Title: C1QA (Complement C1q subcomponent subunit A), Equus caballus [A0A9L0RPF6]

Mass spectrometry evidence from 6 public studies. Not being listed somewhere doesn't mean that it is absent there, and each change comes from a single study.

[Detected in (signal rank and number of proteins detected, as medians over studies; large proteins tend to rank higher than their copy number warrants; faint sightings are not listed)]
synovial fluid; #150 of 420 (2 studies, 110 to 180)
articular cartilage; #770 of 3000 (1 study)
deep digital flexor tendon; #2100 of 3900 (1 study)
left atrium; #2000 of 3100 (1 study)
superficial digital flexor tendon; #2500 of 4600 (1 study)

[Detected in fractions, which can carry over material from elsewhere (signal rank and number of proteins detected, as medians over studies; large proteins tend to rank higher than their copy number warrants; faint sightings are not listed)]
blood plasma, depleted of abundant proteins; #160 of 930 (1 study)

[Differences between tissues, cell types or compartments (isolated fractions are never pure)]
Equus caballus; deep digital flexor tendon vs common digital extensor tendon: 1.7x higher (n=19)